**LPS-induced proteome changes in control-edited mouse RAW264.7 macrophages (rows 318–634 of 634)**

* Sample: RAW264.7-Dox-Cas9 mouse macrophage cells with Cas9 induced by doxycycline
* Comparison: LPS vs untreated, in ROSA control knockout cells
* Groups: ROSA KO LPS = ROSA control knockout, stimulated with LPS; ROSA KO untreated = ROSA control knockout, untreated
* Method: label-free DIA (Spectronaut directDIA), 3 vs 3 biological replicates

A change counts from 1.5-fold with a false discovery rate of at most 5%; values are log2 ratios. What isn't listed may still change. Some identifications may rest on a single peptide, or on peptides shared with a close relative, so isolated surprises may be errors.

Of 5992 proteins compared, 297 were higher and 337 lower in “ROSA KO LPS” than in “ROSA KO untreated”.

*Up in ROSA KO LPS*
Gene	Accession	Log2 fold change	Consistent replicates
Prdx5	P99029	+1.0	3/3
Dtx2	Q8R3P2	+1.0	3/3
Chmp4b	Q9D8B3	+1.0	3/3
Rap1b	Q99JI6	+1.0	3/3
Slc4a7	Q8BTY2	+1.0	3/3
Znfx1	Q8R151	+1.0	3/3
Plek	Q9JHK5	+1.0	3/3
Hmox1	P14901	+1.0	3/3
Rbm45	Q8BHN5	+1.0	3/3
Tgfb1	P04202	+1.0	3/3
Slc25a22	Q9D6M3	+1.0	3/3
Itgal	P24063	+1.0	3/3
Casp1	P29452	+1.0	3/3
Pld3	O35405	+1.0	3/3
B2m	P01887	+1.0	3/3
Tspan31	Q9CQ88	+1.0	3/3
Fcgr2	P08101	+1.0	3/3
Adar	Q99MU3	+1.0	3/3
Casp8	O89110	+0.9	3/3
Junb	P09450	+0.9	3/3
Selenos	Q9BCZ4	+0.9	3/3
H2-K1	P01901	+0.9	3/3
Tmem59	Q9QY73	+0.9	3/3
Itm2c	Q91VK4	+0.9	3/3
H2-Q2	Q4KN81	+0.9	3/3
Etnk1	Q9D4V0	+0.9	3/3
Ogfr	Q99PG2	+0.9	3/3
Usp25	P57080	+0.9	3/3
Lyn	P25911	+0.9	3/3
Cebpb	P28033	+0.9	3/3
Peak1	Q69Z38	+0.9	3/3
Rnf135	Q9CWS1	+0.9	3/3
Ctsl	P06797	+0.9	3/3
Tmem106a	Q8VC04	+0.9	3/3
Itm2b	O89051	+0.9	3/3
Rel	P15307	+0.9	3/3
Fyco1	Q8VDC1	+0.9	3/3
Ptprj	Q64455	+0.9	3/3
Ifitm2	Q99J93	+0.9	3/3
Mpeg1	A1L314	+0.9	3/3
Myof	Q69ZN7	+0.9	3/3
Serpinb9	O08797	+0.9	3/3
Ntaq1	Q80WB5	+0.9	3/3
Evi2a	P20934	+0.8	3/3
Isca1	Q9D924	+0.8	3/3
Cd14	P10810	+0.8	3/3
Tor1aip1	Q921T2	+0.8	3/3
Stap1	Q9JM90	+0.8	3/3
Pou2f2	Q00196	+0.8	3/3
Icam1	P13597	+0.8	3/3
Ca13	Q9D6N1	+0.8	3/3
Tent4a	Q6PB75	+0.8	3/3
Irf9	Q61179	+0.8	3/3
Unc13d	B2RUP2	+0.8	3/3
Nfkb1	P25799	+0.8	3/3
Pip5k1a	P70182	+0.8	3/3
Itgam	P05555	+0.8	3/3
Tmx4	Q8C0L0	+0.8	3/3
Rilpl2	Q99LE1	+0.8	3/3
Gramd1b	Q80TI0	+0.8	3/3
Oas3	Q8VI93	+0.8	3/3
Micall1	Q8BGT6	+0.8	3/3
Cfp	P11680	+0.8	3/3
Rtp4	Q9ER80	+0.8	3/3
Jag1	Q9QXX0	+0.8	3/3
Cpne8	Q9DC53	+0.7	3/3
Naa20	P61600	+0.7	3/3
Trip12	G5E870	+0.7	3/3
Naa25	Q8BWZ3	+0.7	3/3
Samsn1	P57725	+0.7	3/3
Skap2	Q3UND0	+0.7	3/3
Atp8b4	A2ANX3	+0.7	3/3
Lrrc8d	Q8BGR2	+0.7	3/3
Rnf149	Q3U2C5	+0.7	3/3
Sash1	P59808	+0.7	3/3
Hspa1b/Hspa1a	P17879	+0.7	3/3
Psme1	P97371	+0.7	3/3
Tut7	Q5BLK4	+0.7	3/3
Fyb1	O35601	+0.7	3/3
Stat3	P42227	+0.7	3/3
Arap1	Q4LDD4	+0.7	3/3
Ptrh1	Q8BW00	+0.7	3/3
Per1	O35973	+0.7	3/3
Pcdh7	A0A0A6YY83	+0.7	3/3
Milr1	Q3TB92	+0.7	3/3
Smim15	Q3UTD9	+0.7	3/3
Sclt1	G5E861	+0.7	3/3
Kct2	Q8K201	+0.7	3/3
Tnip3	A0A1D5RMN0	+0.7	3/3
Gab2	Q9Z1S8	+0.7	3/3
Ptpn22	P29352	+0.7	3/3
Reep3	Q99KK1	+0.7	3/3
Ggcx	Q9QYC7	+0.7	3/3
Mvp	Q9EQK5	+0.7	3/3
Pik3ap1	Q9EQ32	+0.7	3/3
Cnp	P16330	+0.7	3/3
Nucb2	P81117	+0.7	3/3
Ascc3	E9PZJ8	+0.7	3/3
Sod2	P09671	+0.7	3/3
Srpra	Q9DBG7	+0.7	3/3
Alg9	Q8VDI9	+0.7	3/3
Fxyd2	Q04646	+0.7	3/3
Spryd7	Q3TFQ1	+0.7	3/3
Hspa4l	P48722	+0.7	3/3
Igf2bp2	Q5SF07	+0.7	3/3
Diaph2	O70566	+0.6	3/3
Carhsp1	Q9CR86	+0.6	3/3
Itgb2	P11835	+0.6	3/3
Nbr1	P97432	+0.6	3/3
Nfxl1	E9Q8I7	+0.6	3/3
Fkbp11	Q9D1M7	+0.6	3/3
Myo10	F8VQB6	+0.6	3/3
Stom	P54116	+0.6	3/3
Tm9sf4	Q8BH24	+0.6	3/3
Notch2	O35516	+0.6	3/3
Nfkb2	Q9WTK5	+0.6	3/3
Kpna4	O35343	+0.6	3/3
Zyx	Q62523	+0.6	3/3
Anxa7	Q07076	+0.6	3/3
Rrbp1	Q99PL5	+0.6	3/3
A630001G21Rik	Q3UTB2	+0.6	3/3
Osbpl7	A2A716	+0.6	3/3
Hcls1	P49710	+0.6	3/3
Inpp1	P49442	+0.6	3/3
Ptpre	P49446	+0.6	3/3
Os9	Q8K2C7	+0.6	3/3
Ssr3	Q9DCF9	+0.6	3/3
Sdhaf2	Q8C6I2	+0.6	3/3
Parp3	Q3ULW8	+0.6	3/3
Spta1	P08032	+0.6	3/3
Degs1	O09005	+0.6	3/3
Nampt	Q99KQ4	+0.6	3/3
Cd47	Q61735	+0.6	3/3
Lamc1	P02468	+0.6	3/3
Olfr862	Q8VFJ1	+0.6	3/3
Mgst2	A2RST1	+0.6	3/3
Stx3	Q64704	+0.6	3/3
Serpinb6b	O08804	+0.6	3/3

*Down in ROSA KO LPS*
Gene name	Accession	Log2 fold change	Consistent replicates
Fbxo21	Q8VDH1	-0.9	3/3
Prr14	Q7TPN9	-0.9	3/3
Bacc1	Q9DCT6	-0.9	3/3
Kif20b	Q80WE4	-0.9	3/3
Patz1	Q5NBY9	-0.9	3/3
Rpp25l	Q99JH1	-0.9	3/3
Rnf115	Q9D0C1	-0.9	3/3
Fli1	P26323	-0.9	3/3
Gtf2a2	Q80ZM7	-0.9	3/3
Gng12	Q9DAS9	-0.9	3/3
Arhgap5	P97393	-0.9	3/3
Syce2	Q505B8	-0.9	3/3
Fus	P56959	-0.9	3/3
St14	P56677	-0.9	3/3
Rpl21	O09167	-0.9	3/3
Nlrp10	Q8CCN1	-0.9	3/3
Agtpbp1	Q641K1	-0.9	3/3
Fuom	Q8R2K1	-0.9	3/3
Lgmn	O89017	-0.9	3/3
Gfus	P23591	-0.9	3/3
Rnaseh2a	Q9CWY8	-0.9	3/3
Cenpf	E9Q3P4	-0.9	3/3
Spag5	Q7TME2	-0.9	3/3
Pole	Q9WVF7	-0.9	3/3
Chtop	Q9CY57	-0.8	3/3
Tagln2	Q9WVA4	-0.8	3/3
Eri1	Q7TMF2	-0.8	3/3
Snx20	Q9D2Y5	-0.8	3/3
Mdp1	Q9D967	-0.8	3/3
Ubr7	Q8BU04	-0.8	3/3
Retreg2	Q6NS82	-0.8	3/3
Rhox5	P52651	-0.8	3/3
Rps11	P62281	-0.8	3/3
Mcrip1	Q3UGS4	-0.8	3/3
Cenph	Q9QYM8	-0.8	3/3
Uhrf1	Q8VDF2	-0.8	3/3
Haus5	Q9D786	-0.8	3/3
Hpgds	Q9JHF7	-0.8	3/3
H1-3	P43277	-0.8	3/3
Kbtbd11	Q8BNW9	-0.8	3/3
Kyat3	Q71RI9	-0.8	3/3
Trim65	Q8BFW4	-0.8	3/3
H4c1	P62806	-0.8	3/3
Nde1	Q9CZA6	-0.8	3/3
Kifc5b	E9PUA5	-0.8	3/3
Lin54	Q571G4	-0.8	3/3
Cdk1	P11440	-0.8	3/3
Dnmt1	P13864	-0.8	3/3
Mad2l1	Q9Z1B5	-0.8	3/3
Itga4	Q00651	-0.8	3/3
Ndufa12	Q7TMF3	-0.8	3/3
Cd68	P31996	-0.8	3/3
Arap3	Q8R5G7	-0.8	3/3
Actr3b	Q641P0	-0.8	3/3
Fam111a	Q9D2L9	-0.8	3/3
Ccdc25	Q78PG9	-0.8	3/3
Vps25	Q9CQ80	-0.8	3/3
Pclaf	Q9CQX4	-0.8	3/3
Dus1l	Q8C2P3	-0.8	3/3
Slc39a10	Q6P5F6	-0.8	3/3
Ncapd2	Q8K2Z4	-0.8	3/3
Ndufs4	Q9CXZ1	-0.8	3/3
Dcaf15	Q6PFH3	-0.8	3/3
Ice2	Q3UZ18	-0.8	3/3
Fut11	Q8BHC9	-0.8	3/3
Chaf1a	Q9QWF0	-0.8	3/3
Usp28	Q5I043	-0.8	3/3
Kif5c	P28738	-0.8	3/3
Sh3bgrl3	Q91VW3	-0.8	3/3
Snf8	Q9CZ28	-0.8	3/3
Ncaph2	Q8BSP2	-0.8	3/3
Mtss1	Q8R1S4	-0.8	3/3
Gins3	Q9CY94	-0.8	3/3
Tpp1	O89023	-0.8	3/3
Haus1	Q8BHX1	-0.8	3/3
Ifi30	Q9ESY9	-0.8	3/3
Rin2	Q9D684	-0.8	3/3
Pias1	O88907	-0.8	3/3
Rac2	Q05144	-0.8	3/3
Cep55	Q8BT07	-0.7	3/3
Fto	Q8BGW1	-0.7	3/3
Fbxl6	Q9QXW0	-0.7	3/3
Rrm1	P07742	-0.7	3/3
Hdac5	Q9Z2V6	-0.7	3/3
Aurka	P97477	-0.7	3/3
Dag1	Q62165	-0.7	3/3
Q9CWB7	Q9CWB7	-0.7	3/3
Ngly1	Q9JI78	-0.7	3/3
Aagab	Q8R2R3	-0.7	3/3
Yipf5	Q9EQQ2	-0.7	3/3
Hmgb1	P63158	-0.7	3/3
Slc44a1	Q6X893	-0.7	3/3
Cluap1	Q8R3P7	-0.7	3/3
Ube2t	Q9CQ37	-0.7	3/3
Ndufa7	Q9Z1P6	-0.7	3/3
Cyp51a1	Q8K0C4	-0.7	3/3
Camk1	Q91YS8	-0.7	3/3
Mrpl4	Q9DCU6	-0.7	3/3
Parp2	O88554	-0.7	3/3
Mrpl43	Q99N89	-0.7	3/3
Brd1	G5E8P1	-0.7	3/3
Pmm1	O35621	-0.7	3/3
Iqgap3	F8VQ29	-0.7	3/3
Rpusd1	Q8VCZ8	-0.7	3/3
Mrpl14	Q9D1I6	-0.7	3/3
Atad5	Q4QY64	-0.7	3/3
Snx24	Q9CRB0	-0.7	3/3
Dusp12	Q9D0T2	-0.7	3/3
Gng2	P63213	-0.7	3/3
Anapc10	Q8K2H6	-0.7	3/3
Hemk2	Q6SKR2	-0.7	3/3
Mpdu1	Q9R0Q9	-0.7	3/3
Csf1r	P09581	-0.7	3/3
Dctpp1	Q9QY93	-0.7	3/3
Aggf1	Q7TN31	-0.7	3/3
Pms1	Q8K119	-0.7	3/3
Pafah1b3	Q61205	-0.7	3/3
Rbl1	Q64701	-0.7	3/3
Nxf7	Q80SZ6	-0.7	3/3
Runx1	Q03347	-0.7	3/3
Riox1	Q9JJF3	-0.7	3/3
Rpl27	P61358	-0.7	3/3
Serpinb1a	Q9D154	-0.7	3/3
Gpnmb	Q99P91	-0.7	3/3
Mrpl13	Q9D1P0	-0.7	3/3
Klhl42	Q8BFQ9	-0.7	3/3
Ppp1r12b	Q8BG95	-0.7	3/3
Dlgap5	Q8K4R9	-0.7	3/3
Add3	Q9QYB5	-0.7	3/3
Alg11	Q3TZM9	-0.7	3/3
Dnajc19	Q9CQV7	-0.7	3/3
Ncapd3	Q6ZQK0	-0.7	3/3
Mtif2	Q91YJ5	-0.7	3/3
Tmem144	Q8VEH0	-0.7	3/3
Psmb5	O55234	-0.6	3/3
Nagpa	Q8BJ48	-0.6	3/3
Fanci	Q8K368	-0.6	3/3
Pdcd10	Q8VE70	-0.6	3/3
Sesn1	P58006	-0.6	3/3
Dnase2	P56542	-0.6	3/3
Dnaaf10	Q8BGF3	-0.6	3/3
Wdhd1	P59328	-0.6	3/3
Tyms	P07607	-0.6	3/3
Adam10	O35598	-0.6	3/3
Fads2	Q9Z0R9	-0.6	3/3
Ubp1	Q811S7	-0.6	3/3
Grcc10	O35127	-0.6	3/3
Rilpl1	Q9JJC6	-0.6	3/3
Prim1	P20664	-0.6	3/3
Kif15	Q6P9L6	-0.6	3/3
Celf2	Q9Z0H4	-0.6	3/3
H2bc14/H2bc9/H2bc18/…	P10854	-0.6	3/3
Pex7	P97865	-0.6	3/3
Mlh1	Q9JK91	-0.6	3/3
Pafah1b2	Q61206	-0.6	3/3
Tsen34	Q8BMZ5	-0.6	3/3
H1-4	P43274	-0.6	3/3
Mycbp2	Q7TPH6	-0.6	3/3
Ncapg	E9PWG6	-0.6	3/3
Tubgcp2	Q921G8	-0.6	3/3
Pkp2	Q9CQ73	-0.6	3/3
Haus8	Q99L00	-0.6	3/3
Lig1	P37913	-0.6	3/3
Scd2	P13011	-0.6	3/3
Mrps16	Q9CPX7	-0.6	3/3
Nup43	P59235	-0.6	3/3
Setd6	Q9CWY3	-0.6	3/3
Colec12	Q8K4Q8	-0.6	3/3
Shcbp1	Q9Z179	-0.6	3/3
Bnip3l	Q9Z2F7	-0.6	3/3
Klhl22	Q99JN2	-0.6	3/3
Ptgs1	P22437	-0.6	3/3
Cuedc2	Q9CXX9	-0.6	3/3
Kdm3a	Q6PCM1	-0.6	3/3
Timeless	Q9R1X4	-0.6	3/3
Fhod1	Q6P9Q4	-0.6	3/3
Hcfc2	Q9D968	-0.6	3/3
Tacc1	Q6Y685	-0.6	3/3
Irf2bp2	E9Q1P8	-0.6	3/3